== Equus caballus NADH-ubiquinone oxidoreductase chain 1 (MT-ND1) [P48652] ==

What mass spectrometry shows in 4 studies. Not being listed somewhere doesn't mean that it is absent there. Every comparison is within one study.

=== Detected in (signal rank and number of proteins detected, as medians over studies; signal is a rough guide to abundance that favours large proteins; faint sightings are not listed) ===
left atrium | rank 1500 of 2800 (2 studies, 1200 to 1800)
left ventricle | rank 1800 of 3600 (2 studies, 1400 to 2100)
superficial digital flexor tendon | rank 2000 of 4600 (1 study)
right atrium | rank 2000 of 3900 (2 studies, 1700 to 2400)
common digital extensor tendon | rank 2200 of 3800 (1 study)
deep digital flexor tendon | rank 2200 of 3900 (1 study)
right ventricle | rank 2800 of 4600 (1 study)

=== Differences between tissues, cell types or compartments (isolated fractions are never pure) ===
Equus caballus | deep digital flexor tendon vs common digital extensor tendon | 1.8x higher (n=19)